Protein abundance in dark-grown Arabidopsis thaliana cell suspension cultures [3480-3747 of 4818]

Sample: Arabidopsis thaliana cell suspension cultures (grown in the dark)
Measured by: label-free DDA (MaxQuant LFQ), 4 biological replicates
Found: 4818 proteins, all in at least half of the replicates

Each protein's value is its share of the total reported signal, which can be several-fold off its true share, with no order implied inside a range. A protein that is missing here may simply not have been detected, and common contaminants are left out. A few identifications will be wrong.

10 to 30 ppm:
Peroxisomal OPC-8:0-CoA ligase 1 (4CLL5); 4-coumarate--CoA ligase-like 9 (4CLL9); Aspartic proteinase 39 (A39); ABC transporter B family member 27 (ABCB27); Acyl carrier protein 5, chloroplastic (ACP5); Aldehyde dehydrogenase family 3 member I1, chloroplastic (ALDH3I1); Aberrant root formation protein 4 (ALF4); Acyl-acyl carrier protein thioesterase ATL3, chloroplastic (ALT3); Annexin D3 (ANN3); AP-3 complex subunit mu (AP3M); Protein ANTHESIS POMOTING FACTOR 1 (APRF1); Pumilio homolog 1 (APUM1/APUM3/APUM2); Apyrase 1 (APY1); ADP-ribosylation factor-like protein 8b (ARL8B); Transducin/WD40 repeat-like superfamily protein (AT1G03110.1); LisH and RanBPM domains containing protein (AT1G06060); Peptidase S24/S26A/S26B/S26C family protein (AT1G06200); Histone H1.1 (At1g06760); NADPH-dependent pterin aldehyde reductase (At1g10310); RNA cytidine acetyltransferase 1 (At1g10490); B-cell receptor-associated protein 31-like protein (AT1G11905).
Cobalamin biosynthesis CobW-like protein (At1g15730); Mitochondrial glycoprotein family protein (At1g15870); Inorganic pyrophosphatase 2 (At1g17710); Regulator of chromosome condensation (RCC1) family protein (At1g19880); Calcium-binding EF hand family protein (AT1G21630); Di-glucose binding protein with Leucine-rich repeat domain-containing protein (AT1G25570.1); Uncharacterized protein (At1g27435); Transducin/WD40 repeat-like superfamily protein (AT1G29320); Probable methyltransferase PMT24 (At1g29470); choice-of-anchor C domain protein%2C putative (Protein of unknown function%2C DUF642) (AT1G29980); Primase homolog protein (At1g30660); E3 ubiquitin-protein ligase (AT1G33490); 2-oxoglutarate (2OG) and Fe(II)-dependent oxygenase superfamily protein (AT1G35190); Thioredoxin Y2, chloroplastic (At1g43560); PLC-like phosphodiesterases superfamily protein (At1g49740); Protein kinase superfamily protein (AT1G52540); plasma protein (At1g65020); RNA-binding (RRM/RBD/RNP motifs) family protein (AT1G67950); nucleoporin protein Ndc1-Nup protein (At1g73240); Probable choline kinase 2 (At1g74320); Isoflavone reductase homolog P3 (At1g75280).
Acetyltransferase At1g77540 (At1g77540); UDP-Glycosyltransferase superfamily protein (At1g78800); Molecular chaperone Hsp40/DnaJ family protein (AT1G80030); transmembrane protein (DUF616) (AT2G02910); Ubiquinone biosynthesis protein COQ4 homolog, mitochondrial (At2g03690); SH3 domain-containing protein (AT2G07360); AAA-ATPase At2g18193 (At2g18193); ribosomal protein L6 family protein (At2g18400); UPF0496 protein At2g18630 (At2g18630); Uncharacterized protein At2g24330 (At2g24330); DNA repair ATPase-like protein (AT2G24420); transmembrane protein (At2g25270); ER membrane protein complex subunit-like protein (DUF2012) (At2g25310); Ankyrin repeat family protein (AT2G26210); FkbM family methyltransferase (At2g26680); RNApolymerase 14 kDa subunit (AT2G29540.1); ureidoglycolate hydrolase (AT2G35830); Thylakoid lumenal 15 kDa protein 1, chloroplastic (At2g44920); eukaryotic initiation factor 3 gamma subunit family protein (AT2G45730.1); pre-rRNA-processing ESF1-like protein (At3g01160); SEC-C motif protein (At3g04950).
Alba DNA/RNA-binding protein (AT3G07030); period circadian protein (At3g07640); BRISC complex subunit Abro1-like protein (AT3G08780); ankyrin repeat 30A-like protein (DUF662) (AT3G09980.1); DnaJ and Myb-like DNA-binding domain-containing protein (AT3G11450.1); LETM1-like protein (AT3G11560); MD-2-related lipid recognition domain-containing protein / ML domain-containing protein (AT3G11780); NADH dehydrogenase [ubiquinone] 1 alpha subcomplex subunit 6 (At3g12260); transmembrane protein (At3g12650); Transducin/WD40 repeat-like superfamily protein (At3g15610); Vacuolar import/degradation%2C Vid27-related protein (At3g19240); Cell differentiation%2C Rcd1-like protein (At3g20800); dynein beta chain%2C ciliary protein (At3g21400); Endoplasmic reticulum vesicle transporter protein (AT3G22290); Cofactor-independent phosphoglycerate mutase (AT3G30841); P-loop NTPase domain-containing protein LPA1 homolog 2 (At3g45090); Ypt/Rab-GAP domain of gyp1p superfamily protein (AT3G55020); Pectin lyase-like superfamily protein (AT3G55140); Membrane fusion protein Use1 (AT3G55600); RmlC-type cupin (AT3G56820); Nucleic acid-binding%2C OB-fold-like protein (At3g59980).
DNA mismatch repair protein (At3g62450); Transducin/WD40 repeat-like superfamily protein (At4g00090); zinc finger (MYND type) family protein / programmed cell death 2 C-terminal domain-containing protein (At4g02220); Single-stranded DNA-binding protein, mitochondrial (At4g11060); Transducin/WD40 repeat-like superfamily protein (AT4G11270); Pleckstrin homology (PH) domain superfamily protein (At4g11790); Uncharacterized protein At4g12070/F16J13_140 (At4g12070); 2-oxoglutarate (2OG) and Fe(II)-dependent oxygenase superfamily protein (AT4G16765); Putative MO25-like protein At4g17270 (At4g17270); UDP-N-acetylglucosamine transferase subunit ALG14-like protein (AT4G18230); FtsJ-like methyltransferase family protein (At4g25730); integral membrane metal-binding family protein (DUF2296) (AT4G31080); Coatomer subunit beta-2 (At4g31490); cytochrome P450%2C family 81%2C subfamily D%2C polypeptide 4 (At4g37330); Ribosomal protein L12/ ATP-dependent Clp protease adaptor protein ClpS family protein (At4g37660); S-adenosyl-L-methionine-dependent methyltransferases superfamily protein (At5g01230); DNA repair REX1-B protein (At5g04910); Surfeit locus protein 6 (AT5G05210); Zinc finger CCCH domain-containing protein 52 (At5g06770); NAD(P)-binding Rossmann-fold superfamily protein (At5g10050); Enhancer of rudimentary homolog (At5g10810).
ephrin type-B receptor (AT5G11700); Zinc finger CCCH domain-containing protein 56 (At5g12850); RNA-binding KH domain-containing protein (AT5G15270); Thioredoxin F2, chloroplastic (At5g16400); serine/threonine-protein phosphatase 4 regulatory subunit-like protein (AT5G17070.1); transmembrane protein%2C putative (Protein of unknown function%2C DUF538) (At5g19860); 2-oxoglutarate (2OG) and Fe(II)-dependent oxygenase superfamily protein (At5g20550); GPI-anchored adhesin-like protein (AT5G23890); RING-H2 zinc finger protein (At5g24460); Ubiquitin-like superfamily protein (At5g25270); Mitochondrial inner membrane translocase complex%2C subunit Tim44-related protein (AT5G27395); Signal peptidase complex subunit 3B (At5g27430); RNA ligase/cyclic nucleotide phosphodiesterase family protein (At5g40190); Alpha N-terminal protein methyltransferase 1 (At5g44450); Glutathione S-transferase family protein (AT5G45020); Rubredoxin-like superfamily protein (At5g51010); oxidoreductase/transition metal ion-binding protein (AT5G52410); Zinc protease PQQL-like (At5g56730); programmed cell death 2 C-terminal domain-containing protein (AT5G64830); Mitochondrial inner membrane protease ATP23 (ATP23); ATP synthase epsilon chain, chloroplastic (atpE).
AUGMIN subunit 4 (AUG4); Branched-chain-amino-acid aminotransferase 6 (BCAT6); BEACH domain-containing protein C2 (BCHC2); Protein BOLA1, chloroplastic (BOLA1); Ribosome biogenesis protein BRX1 homolog 2 (BRIX1-2); Serine/threonine-protein kinase BSK6 (BSK6); Callose synthase 12 (CALS12); Putative casein kinase II subunit beta-4 (CKB4/CKB3); Casein kinase 1-like protein 1 (CKL1); CLP protease regulatory subunit CLPX2, mitochondrial (CLPX2); DNA (cytosine-5)-methyltransferase CMT3 (CMT3); Calcium-dependent protein kinase 9 (CPK9); Cleavage and polyadenylation specificity factor subunit 2 (CPSF100); Protein CROWDED NUCLEI 3 (CRWN3); Cytoplasmic tRNA 2-thiolation protein 2 (CTU2); Probable carboxylesterase 12 (CXE12); Cyclin-H1-1 (CYCH1-1); Cytochrome P450 98A3 (CYP98A3); mRNA-decapping enzyme subunit 2 (DCP2); DNA damage-binding protein 1b (DDB1B); FHA domain-containing protein DDL (DDL).
Phosphoglucan phosphatase DSP4, chloroplastic (DSP4); WD repeat-containing protein DWA2 (DWA2); NAD-capped RNA hydrolase DXO1 (DXO1); 1-deoxy-D-xylulose-5-phosphate synthase, chloroplastic (DXS); Protein ELC (ELC); Pre-mRNA-splicing factor ATP-dependent RNA helicase DEAH1 (ESP3); Electron transfer flavoprotein-ubiquinone oxidoreductase, mitochondrial (ETFQO); Ferredoxin C 1, chloroplastic (FDC1); Galacturonokinase (GALAK); eIF-2-alpha kinase GCN2 (GCN2); Putative GDP-L-fucose synthase 2 (GER2); Glutamine--fructose-6-phosphate aminotransferase [isomerizing] 1 (GFAT1); Gamma-glutamylcyclotransferase 2-3 (GGCT2;3); Probable gamma-glutamyl hydrolase 3 (GGH3); Phospholipid hydroperoxide glutathione peroxidase 1, chloroplastic (GPX1); Glycine-rich domain-containing protein 1 (GRDP1); Trihelix transcription factor GT-3a (GT-3A); WD repeat-containing protein GTS1 (GTS1); DNA gyrase subunit B, chloroplastic (GYRBC); Histidine biosynthesis bifunctional protein hisIE, chloroplastic (HISN2); Bifunctional phosphatase IMPL2, chloroplastic (HISN7).
Probable cadmium/zinc-transporting ATPase HMA1, chloroplastic (HMA1); Hexokinase-3 (HXK3); Iron-sulfur protein required for NADH dehydrogenase, mitochondrial (INDH); Protein IQ-DOMAIN 31 (IQD31); Protein IWS1 homolog 1 (IWS1); Lysine-specific demethylase JMJ21 (JMJ21); Kinesin-like protein KIN-14J (KIN14J); Protein KTI12 homolog (KTI12); DNA ligase 1 (LIG1); Protein LATERAL ROOT PRIMORDIUM 1 (LRP1); Probable leucine-rich repeat receptor-like serine/threonine-protein kinase At3g14840 (LRR-RLK); Phosphoglucan phosphatase LSF1, chloroplastic (LSF1); Non-specific lipid transfer protein GPI-anchored 31 (LTPG31); Mitotic spindle checkpoint protein MAD1 (MAD1); Protein transport protein SEC16A homolog (MAG5); Mitochondrial intermembrane space import and assembly protein 40 homolog (MIA40); Meiotic nuclear division protein 1 homolog (MND1); Vacuolar fusion protein MON1 homolog (MON1); Peptide methionine sulfoxide reductase B2, chloroplastic (MSRB2); Aspartic proteinase NANA, chloroplast (NANA); Nicotinate phosphoribosyltransferase 2 (NAPRT2).
Nuclear transcription factor Y subunit C-2 (NFYC2); rRNA (cytosine-C(5))-methyltransferase NOP2C (NOP2C); DNA-directed RNA polymerases II, IV and V subunit 11 (NRPB11); DNA-directed RNA polymerase III subunit 1 (NRPC1); Nudix hydrolase 2 (NUDT2); Nuclear pore complex protein NUP35 (NUP35); Tryptophan--tRNA ligase, chloroplastic/mitochondrial (OVA4); DnaJ protein P58IPK homolog (P58IPK); Delta-1-pyrroline-5-carboxylate synthase A (P5CSA); Proteasome activator subunit 4 (PA200); Phosphatidate phosphatase PAH2 (PAH2); N-(5'-phosphoribosyl)anthranilate isomerase 1, chloroplastic (PAI1); WD repeat-containing protein PCN (PCN); Defensin-like protein 1 (PDF2.3); PWWP domain-containing protein 2 (PDP2); Plastid division protein PDV2 (PDV2); Phytyl ester synthase 2, chloroplastic (PES2); Peroxisome biogenesis protein 19-1 (PEX19-1); Pleckstrin homology domain-containing protein 1 (PH1); Pectinesterase 31 (PME31); DNA polymerase delta small subunit (POLD2).
Serine/threonine protein phosphatase 2A 55 kDa regulatory subunit B beta isoform (PP2AB2); Peptide chain release factor PrfB2, chloroplastic (PRFB2); Ribose-phosphate pyrophosphokinase 1, chloroplastic (PRS1); Photosystem I reaction center subunit III, chloroplastic (PSAF); Phosphoribosylglycinamide formyltransferase, chloroplastic (PUR3); Transcription factor Pur-alpha 1 (PURA1); Plant UBX domain-containing protein 3 (PUX3); Probable pectin methyltransferase QUA2 (QUA2); Rhomboid-like protein 15 (RBL15); Cytoplasmic 60S subunit biogenesis factor REI1 homolog 1 (REIL1); Replication factor C subunit 3 (RFC3); DEAD-box ATP-dependent RNA helicase 21 (RH21); Probable inactive receptor kinase RLK902 (RLK902); Tyrosine-protein phosphatase RLPH2 (RLPH2); tRNA ligase 1 (RNL); Heterogeneous nuclear ribonucleoprotein 1 (RNP1); Large ribosomal subunit protein bL21c (RPL21); Large ribosomal subunit protein uL24y (RPL26B); Large ribosomal subunit protein uL29w (RPL35D); Large ribosomal subunit protein uL4c (RPL4); 26S proteasome regulatory subunit S10B homolog B (RPT4B).
Protein RRC1 (RRC1); Probable 3'(2'),5'-bisphosphate nucleotidase 3 (SAL3); Sister-chromatid cohesion protein 3 (SCC3); SKP1-like protein 1B (SKP1B); Small nuclear ribonucleoprotein SmD1a (SMD1A); Pre-mRNA-splicing factor SLU7-B (SMP2); Sucrose nonfermenting 4-like protein (SNF4); Sorting nexin 2B (SNX2B); Protein STRICTOSIDINE SYNTHASE-LIKE 3 (SSL3); Syntaxin-61 (SYP61); Transcription initiation factor IIB-1 (TFIIB1); Transcription initiation factor IIB-2 (TFIIB2); Thiamine biosynthetic bifunctional enzyme TH1, chloroplastic (TH1); Protein THYLAKOID ASSEMBLY 8-like, chloroplastic (THA8L); TIP41-like protein (TIP41L); Translocase of chloroplast 120, chloroplastic (TOC120); TOM1-like protein 6 (TOL6); Tetraspanin-20 (TOM2AH1); Tetraspanin-18 (TOM2AH2); Microtubule-associated protein TORTIFOLIA1 (TOR1); Arogenate dehydrogenase 2, chloroplastic (TYRAAT2).
U1 small nuclear ribonucleoprotein A (U1A); Probable ubiquitin-conjugating enzyme E2 23 (UBC23); Ubiquitin carboxyl-terminal hydrolase 5 (UBP5); Flavonol 3-O-glucosyltransferase UGT71C4 (UGT71C4); Sterol 3-beta-glucosyltransferase UGT80A2 (UGT80A2); Uridine kinase-like protein 4 (UKL4); Uridine nucleosidase 1 (URH1); Vesicle-associated membrane protein 714 (VAMP714); Vacuolar sorting protein 39 (VPS39); B3 domain-containing transcription factor VRN1 (VRN1); Tocopherol cyclase, chloroplastic (VTE1); Vesicle transport v-SNARE 12 (VTI12); Protein WVD2-like 4 (WDL4); Probable protein phosphatase 2C 59 (WIN2/At5g24940); Myosin-6 (XI-2/XI-B); Probable xyloglucan 6-xylosyltransferase 5 (XXT5).